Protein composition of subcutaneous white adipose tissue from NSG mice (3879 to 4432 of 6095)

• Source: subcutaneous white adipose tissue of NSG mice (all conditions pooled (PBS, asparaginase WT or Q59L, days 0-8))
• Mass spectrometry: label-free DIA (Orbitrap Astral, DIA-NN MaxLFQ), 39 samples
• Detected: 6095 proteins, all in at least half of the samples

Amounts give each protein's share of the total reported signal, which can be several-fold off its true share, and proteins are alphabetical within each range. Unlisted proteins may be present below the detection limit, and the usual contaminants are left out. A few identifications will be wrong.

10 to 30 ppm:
• 9330159F19Rik [D3Z623]
• Abca2 [P41234]
• Abca8b [Q8K440]
• Abcb10 [Q9JI39]
• Abcb1a [P21447]
• Abcb7 [Q61102]
• Abcb8 [Q9CXJ4]
• Abcd1 [P48410]
• Abhd4 [Q8VD66]
• Acot4 [Q8BWN8]
• Actn2 [Q9JI91]
• Actr1b [Q8R5C5]
• Acvr1c [Q8K348]
• Adgrf5 [G5E8Q8]
• Adgrl2 [Q8JZZ7]
• Afap1 [Q80YS6]
• Ahcyl1 [Q80SW1]
• Aida [Q8C4Q6]
• Aif1l [Q9EQX4]
• Akap10 [O88845]
• Akap7 [Q7TN79]
• Aldh1l2 [Q8K009]
• Alkbh3 [Q8K1E6]
• Alox12 [P39655]
• Alox5 [P48999]
• Ampd3 [O08739]
• Anapc2 [Q8BZQ7]
• Anapc4 [Q91W96]
• Anapc7 [Q9WVM3]
• Angptl2 [Q9R045]
• Ank2 [Q8C8R3]
• Ankle2 [Q6P1H6]
• Ankrd13a [Q80UP5]
• Ankrd46 [Q8BTZ5]
• Aox2 [Q5SGK3]
• Apobr [Q8VBT6]
• Aqr [Q8CFQ3]
• Arhgap22 [Q8BL80]
• Arhgap25 [Q8BYW1]
• Arhgef11 [Q68FM7]
• Arhgef40 [Q3UPH7]
• Arid1a [A2BH40]
• Arid1b [E9Q4N7]
• Arl15 [Q8BGR6]
• Arl2bp [Q9D385]
• Armc8 [Q9DBR3]
• Armh3 [Q6PD19]
• Ascc1 [Q9D8Z1]
• Ascc3 [E9PZJ8]
• Ash2l [Q91X20]
• Atg16l1 [Q8C0J2]
• Atp11c [Q9QZW0]
• Atp6ap2 [Q9CYN9]
• Atxn3 [Q9CVD2]
• B3gat3 [P58158]
• B3glct [Q8BHT6]
• Baiap2 [Q8BKX1]
• Bak1 [O08734]
• Bcas3 [Q8CCN5]
• Birc6 [O88738]
• Bloc1s3 [Q5U5M8]
• Bloc1s5 [Q8R015]
• Bmp2k [Q91Z96]
• Bola3 [Q8CEI1]
• Bpifb9a [Q80XI7]
• Brd4 [Q9ESU6]
• Bud31 [Q6PGH1]
• C1qtnf5 [Q8K479]
• Calcoco1 [Q8CGU1]
• Caskin2 [Q8VHK1]
• Cbl [P22682]
• Cc2d1a [Q8K1A6]
• Ccdc9 [Q8VC31]
• Ccnyl1 [D3YUJ3]
• Ccz1 [Q8C1Y8]
• Cd74 [P04441]
• Cd93 [O89103]
• Cdc16 [Q8R349]
• Cdc23 [Q8BGZ4]
• Cdc42bpg [Q80UW5]
• Cdc73 [Q8JZM7]
• Cdh1 [P09803]
• Cdk2 [P97377]
• Celf2 [Q9Z0H4]
• Cerk [Q8K4Q7]
• Cggbp1 [Q8BHG9]
• Champ1 [Q8K327]
• Cherp [Q8CGZ0]
• Chid1 [Q922Q9]
• Chmp6 [P0C0A3]
• Chmp7 [Q8R1T1]
• Chtop [Q9CY57]
• Cic [Q924A2]
• Clcc1 [Q99LI2]
• Cnot9 [Q9JKY0]
• Cntfr [O88507]
• Cntln [A2AM05]
• Cog7 [Q3UM29]
• Commd6 [Q3V4B5]
• Cox15 [Q8BJ03]
• Cpeb4 [Q7TN98]
• Cpxm1 [Q9Z100]
• Creb1 [Q01147]
• Crlf3 [Q9Z2L7]
• Crmp1 [P97427]
• Crnkl1 [P63154]
• Csnk1d [Q9DC28]
• Cstdc5 [Q497J0]
• Ctdsp1 [P58466]
• Ctif [Q6PEE2]
• Ctss [O70370]
• Cuedc1 [Q8R3V6]
• Cybc1 [Q3TYS2]
• Cyp4f17 [G3UW78]
• Cyria [Q8BHZ0]
• D17h6s53e [Q9Z1R4]
• Dcaf5 [Q80T85]
• Dcun1d3 [Q8K0V2]
• Dda1 [Q9D9Z5]
• Ddx18 [Q8K363]
• Ddx39a [Q8VDW0]
• Ddx50 [Q99MJ9]
• Derpc [P0CG14]
• Dffa [O54786]
• Dgat2 [Q9DCV3]
• Dhrs3 [O88876]
• Dhx36 [Q8VHK9]
• Dhx38 [Q80X98]
• Dido1 [Q8C9B9]
• Dis3 [Q9CSH3]
• Dlc1 [Q9R0Z9]
• Dmxl1 [Q6PNC0]
• Dmxl2 [Q8BPN8]
• Dnajb12 [Q9QYI4]
• Dnajc5 [P60904]
• Dnajc7 [Q9QYI3]
• Dnajc8 [Q6NZB0]
• Dock2 [Q8C3J5]
• Dock4 [P59764]
• Dph7 [Q9CYU6]
• Dpysl5 [Q9EQF6]
• Dsc2 [P55292]
• Dtnbp1 [Q91WZ8]
• Ears2 [Q9CXJ1]
• Ebna1bp2 [Q9D903]
• Eef1akmt1 [Q9CY45]
• Eef2k [O08796]
• Efhd1 [Q9D4J1]
• Eif2ak2 [Q03963]
• Eif2b2 [Q99LD9]
• Elmod2 [Q8BGF6]
• Epdr1 [Q99M71]
• Epm2aip1 [Q8VEH5]
• Evi5l [H3BKQ3]
• Exosc2 [Q8VBV3]
• Fads1 [Q920L1]
• Fam120c [Q8C3F2]
• Fam13a [Q8BGI4]
• Fam177a1 [Q8BR63]
• Fam241a [Q9CZL2]
• Fam3a [Q9D8T0]
• Fam98c [E9PYD1]
• Far1 [Q922J9]
• Fars2 [Q99M01]
• Fas [P25446]
• Fbp2 [P70695]
• Fbxl20 [Q9CZV8]
• Fcn1 [O70165]
• Fcrl2 [Q9EQY5]
• Fes [P16879]
• Fhod1 [Q6P9Q4]
• Fip1l1 [Q9D824]
• Flad1 [Q8R123]
• Fmnl2 [A2APV2]
• Folh1 [O35409]
• Foxk1 [P42128]
• Fryl [F8VQ05]
• Fut11 [Q8BHC9]
• Gabpb2 [P81069]
• Gbp3 [Q61107]
• Gbp5 [Q8CFB4]
• Gcat [O88986]
• Gcc1 [Q9D4H2]
• Gde1 [Q9JL56]
• Gipc1 [Q9Z0G0]
• Gk [Q64516]
• Glb1l [Q8VC60]
• Glipr2 [Q9CYL5]
• Gmpr2 [Q99L27]
• Gnai1 [B2RSH2]
• Gnl3 [Q8CI11]
• Golt1b [Q9CR60]
• Gorasp2 [Q99JX3]
• Gpc1 [Q9QZF2]
• Gpcpd1 [Q8C0L9]
• Grb10 [Q60760]
• Grk6 [O70293]
• Gsk3a [Q2NL51]
• Gtf2b [P62915]
• Gvin1 [Q80SU7]
• H1f10 [A0A991ENW0]
• H2-Ab1 [P01921]
• Hdac5 [Q9Z2V6]
• Heatr1 [G3X9B1]
• Heatr3 [Q8BQM4]
• Heph [Q9Z0Z4]
• Hgh1 [Q8C3I8]
• Hikeshi [Q9DD02]
• Hk3 [Q3TRM8]
• Hmgn2 [P09602]
• Homer1 [Q9Z2Y3]
• Hpgds [Q9JHF7]
• Hycc2 [Q8C729]
• Hykk [Q5U5V2]
• Iba57 [Q8CAK1]
• Ift22 [Q9DAI2]
• Ikbkb [O88351]
• Il36b [Q9D6Z6]
• Il6st [Q00560]
• Inf2 [Q0GNC1]
• Insr [P15208]
• Ints3 [Q7TPD0]
• Ipo4 [Q8VI75]
• Irf9 [Q61179]
• Isy1 [Q69ZQ2]
• Itch [Q8C863]
• Itgb5 [O70309]
• Iws1 [Q8C1D8]
• Jak1 [P52332]
• Jam2 [Q9JI59]
• Jam3 [Q9D8B7]
• Jcad [Q5DTX6]
• Jmjd8 [Q3TA59]
• Kank1 [E9Q238]
• Kcnab2 [P62482]
• Kct2 [Q8K201]
• Kctd10 [Q922M3]
• Keap1 [Q9Z2X8]
• Kif1b [Q60575]
• Kif21a [Q9QXL2]
• Klhl9 [Q6ZPT1]
• Larp4 [Q8BWW4]
• Lbp [Q61805]
• Ldlr [P35951]
• Lgals7 [O54974]
• Lmod1 [Q8BVA4]
• Lrba [Q9ESE1]
• Lrch1 [P62046]
• Lrrc8c [Q8R502]
• Lrrfip2 [Q91WK0]
• Lsm6 [P62313]
• Luc7l [Q9CYI4]
• Lvrn [Q2KHK3]
• Lyrm4 [Q8K215]
• Mad1l1 [Q9WTX8]
• Map4k4 [P97820]
• Mark3 [Q03141]
• Mcm2 [P97310]
• Mcrip1 [Q3UGS4]
• Med22 [Q62276]
• Mertk [Q60805]
• Mettl27 [Q8BGM4]
• Mfn1 [Q811U4]
• Mfsd10 [Q9D2V8]
• Mfsd3 [Q5U419]
• Mfsd8 [Q8BH31]
• Mgmt [P26187]
• Mib1 [Q80SY4]
• Mios [Q8VE19]
• Mipep [A6H611]
• Mob4 [Q6PEB6]
• Mospd2 [Q9CWP6]
• Mpdz [Q8VBX6]
• Mrc2 [Q64449]
• Mrpl14 [Q9D1I6]
• Mrpl23 [O35972]
• Mrpl3 [Q99N95]
• Mrpl47 [Q8K2Y7]
• Mtfp1 [Q9CRB8]
• Mthfd1l [Q3V3R1]
• Mtif2 [Q91YJ5]
• Mtmr2 [Q9Z2D1]
• Mtmr6 [Q8VE11]
• Mtrex [Q9CZU3]
• Mybpc1 [A0A571BEN1]
• Myd88 [P22366]
• Myl6b [Q8CI43]
• Myo9b [Q9QY06]
• Naa25 [Q8BWZ3]
• Nacad [Q5SWP3]
• Ncald [Q91X97]
• Nck2 [O55033]
• Nckipsd [Q9ESJ4]
• Ncoa5 [Q91W39]
• Ndel1 [Q9ERR1]
• Nectin1 [Q9JKF6]
• Neu1 [O35657]
• Nexn [Q7TPW1]
• Nfic [P70255]
• Nfkb1 [P25799]
• Nipsnap1 [O55125]
• Nmnat3 [Q99JR6]
• Nop2 [Q922K7]
• Notch3 [Q61982]
• Nrbf2 [Q8VCQ3]
• Nrbp1 [Q99J45]
• Ntan1 [Q64311]
• Nudt13 [Q8JZU0]
• Numbl [O08919]
• Nup35 [Q8R4R6]
• Nup85 [Q8R480]
• Obscn [A2AAJ9]
• Ocrl [Q6NVF0]
• Odad2 [B2RY50]
• Odr4 [Q4PJX1]
• Oga [Q9EQQ9]
• Ogfod3 [Q9D136]
• Oxld1 [Q9CR10]
• Padi2 [Q08642]
• Paf1 [Q8K2T8]
• Pals1 [Q9JLB2]
• Pard3 [Q99NH2]
• Parp12 [Q8BZ20]
• Parp14 [Q2EMV9]
• Pawr [Q925B0]
• Pcsk1n [Q9QXV0]
• Pcsk6 [F6XJP7]
• Pcyox1l [Q8C7K6]
• Pdcd4 [Q61823]
• Pdcl [Q9DBX2]
• Pde4dip [Q80YT7]
• Pdgfra [P26618]
• Pdgfrb [P05622]
• Pdk4 [O70571]
• Pdlim2 [Q8R1G6]
• Pdp2 [Q504M2]
• Pdpk1 [Q9Z2A0]
• Pds5a [Q6A026]
• Pecr [Q99MZ7]
• Pes1 [Q9EQ61]
• Pex1 [Q5BL07]
• Pex6 [Q99LC9]
• Pgk2 [P09041]
• Phc2 [Q9QWH1]
• Phospho1 [Q8R2H9]
• Pid1 [Q3UBG2]
• Pik3r4 [Q8VD65]
• Pip5k1c [O70161]
• Pitpnm1 [O35954]
• Pklr [P53657]
• Pkp4 [Q68FH0]
• Pla2g6 [P97819]
• Pla2g7 [Q60963]
• Plcg2 [Q8CIH5]
• Plxna1 [P70206]
• Plxnd1 [Q3UH93]
• Poldip3 [Q8BG81]
• Ppfia1 [B2RXQ2]
• Ppm1h [Q3UYC0]
• Ppp1r13l [Q5I1X5]
• Ppp4r1 [Q8K2V1]
• Prcp [Q7TMR0]
• Prkab1 [Q9R078]
• Prp4k [Q61136]
• Prune2 [Q52KR3]
• Psen1 [P49769]
• Psmg1 [Q9JK23]
• Psmg4 [P0C7N9]
• Ptcd3 [Q14C51]
• Pten [O08586]
• Ptk2b [Q9QVP9]
• Ptpn12 [P35831]
• Ptpra [P18052]
• Ptpre [P49446]
• Ptprj [Q64455]
• Pus7 [Q91VU7]
• Pwp1 [Q99LL5]
• Pxdn [Q3UQ28]
• Q6PIU9 Uncharacterized protein FLJ45252 homolog
• Q8K039 Uncharacterized protein KIAA1143 homolog
• Rab2b [P59279]
• Rab31 [Q921E2]
• Rab3c [P62823]
• Rab4a [P56371]
• Rab8b [P61028]
• Rabgef1 [Q9JM13]
• Rabl3 [Q9D4V7]
• Ralbp1 [Q62172]
• Ranbp9 [P69566]
• Rarres2 [Q9DD06]
• Rasa1 [E9PYG6]
• Rbck1 [Q9WUB0]
• Rbm27 [Q5SFM8]
• Rbpj [P31266]
• Rcbtb2 [Q99LJ7]
• Rcor1 [Q8CFE3]
• Rdh13 [Q8CEE7]
• Reps1 [O54916]
• Retreg3 [Q9CQV4]
• Rex1bd [Q9CYZ6]
• Rhog [P84096]
• Rmc1 [Q8VC42]
• Rnaset2a/Rnaset2b [C0HKG5]
• Rnf123 [Q5XPI3]
• Rnf2 [Q9CQJ4]
• Rnf20 [Q5DTM8]
• Rnf31 [Q924T7]
• Rngtt [O55236]
• RO60 [O08848]
• Rpa1 [Q8VEE4]
• Rpa3 [Q9CQ71]
• Rpl34 [Q9D1R9]
• Rps6ka1 [P18653]
• Rps6ka5 [Q8C050]
• Rptor [Q8K4Q0]
• S100a13 [P97352]
• Samd9l [Q69Z37]
• Sbno1 [Q689Z5]
• Scamp1 [Q8K021]
• Scara5 [Q8K299]
• Scyl2 [Q8CFE4]
• Sdhaf4 [Q8BTE0]
• Sdsl [Q8R238]
• Sfrp1 [Q8C4U3]
• Sh3bp1 [P55194]
• Sik2 [Q8CFH6]
• Skic3 [F8VPK0]
• Slc12a9 [Q99MR3]
• Slc27a3 [O88561]
• Slc4a4 [O88343]
• Slc6a2 [O55192]
• Slc7a5 [Q9Z127]
• Slc9a1 [Q61165]
• Slc9a6 [A1L3P4]
• Slit3 [Q9WVB4]
• Sltm [Q8CH25]
• Smpd3 [Q9JJY3]
• Snap47 [Q8R570]
• Snrk [Q8VDU5]
• Snx15 [Q91WE1]
• Snx30 [Q8CE50]
• Snx8 [Q8CFD4]
• Soat1 [Q61263]
• Spg21 [Q9CQC8]
• Spon1 [Q8VCC9]
• Srfbp1 [Q9CZ91]
• Srrm1 [Q52KI8]
• Srxn1 [Q9D975]
• Ssh3 [Q8K330]
• Stag1 [Q9D3E6]
• Stag2 [O35638]
• Stard10 [Q9JMD3]
• Sting1 [Q3TBT3]
• Stk38l [Q7TSE6]
• Stx1b [P61264]
• Sugp1 [Q8CH02]
• Sun1 [Q9D666]
• Supt6h [Q62383]
• Surf1 [P09925]
• Svip [Q3UZP4]
• Syt13 [Q9EQT6]
• Taok1 [Q5F2E8]
• Tapt1 [Q4VBD2]
• Tbc1d15 [Q9CXF4]
• Tbc1d5 [Q80XQ2]
• Tbce [Q8CIV8]
• Tbcel [Q8C5W3]
• Tbl3 [Q8C4J7]
• Tbxas1 [P36423]
• Tcirg1 [Q9JHF5]
• Tcn2 [O88968]
• Tex2 [Q6ZPJ0]
• Thbs3 [Q05895]
• Thoc3 [Q8VE80]
• Thoc5 [Q8BKT7]
• Thumpd3 [P97770]
• Timm10b [Q9WV96]
• Timm23 [Q9WTQ8]
• Timmdc1 [Q8BUY5]
• Tmco1 [Q921L3]
• Tmed1 [Q3V009]
• Tmed3 [Q78IS1]
• Tmed8 [Q3UHI4]
• Tmem104 [Q3TB48]
• Tmem143 [Q8VD26]
• Tmem177 [Q8BPE4]
• Tmem223 [Q9CQE2]
• Tmem62 [Q8BXJ9]
• Tmem67 [Q8BR76]
• Tnfaip8l2 [Q9D8Y7]
• Tnpo3 [Q6P2B1]
• Tns3 [Q5SSZ5]
• Tom1l1 [Q923U0]
• Tor2a [Q8R1J9]
• Tprg1l [Q9DBS2]
• Tra2b [P62996]
• Trappc9 [Q3U0M1]
• Trex1 [Q91XB0]
• Triap1 [Q9D8Z2]
• Trim14 [Q8BVW3]
• Trim47 [Q8C0E3]
• Trip12 [G5E870]
• Trir [Q9D735]
• Trmt5 [Q9D0C4]
• Trmt61a [Q80XC2]
• Trp53rka [Q5U452]
• Tspan8 [Q8R3G9]
• Ttc1 [Q91Z38]
• Tusc3 [Q8BTV1]
• Txlng [Q8BHN1]
• Txndc9 [Q9CQ79]
• Txnl4a [P83877]
• Txnrd2 [Q9JLT4]
• Ube2a [Q9Z255]
• Ube2b [P63147]
• Ube2z [Q3UE37]
• Ube3c [Q80U95]
• Ube4b [Q9ES00]
• Ubl4a [P21126]
• Ubtd1 [Q91WB7]
• Uckl1 [Q91YL3]
• Uevld [Q3U1V6]
• Ugt1a6b [K9J7B2]
• Unc45a [Q99KD5]
• Unc93b1 [Q8VCW4]
• Use1 [Q9CQ56]
• Usp19 [Q3UJD6]
• Usp24 [B1AY13]
• Vamp7 [P70280]
• Vldlr [P98156]
• Vps13d [B1ART2]
• Vps39 [Q8R5L3]
• Vps50 [Q8CI71]
• Was [P70315]
• Washc1 [Q8VDD8]
• Washc4 [Q3UMB9]
• Wdr18 [Q4VBE8]
• Wdr45 [Q91VM3]
• Wdr6 [Q99ME2]
• Wdr81 [Q5ND34]
• Wipf2 [Q6PEV3]
• Wipi1 [Q8R3E3]
• Wwp1 [Q8BZZ3]
• Xaf1 [Q5NBU8]
• Xrn1 [P97789]
• Yipf3 [Q3UDR8]
• Ylpm1 [Q9R0I7]
• Zc3h11a [Q6NZF1]
• Zc3h14 [Q8BJ05]
• Zc3h4 [Q6ZPZ3]
• Zdhhc5 [Q8VDZ4]
• Zhx3 [Q8C0Q2]
• Znfx1 [Q8R151]
• Zzef1 [Q5SSH7]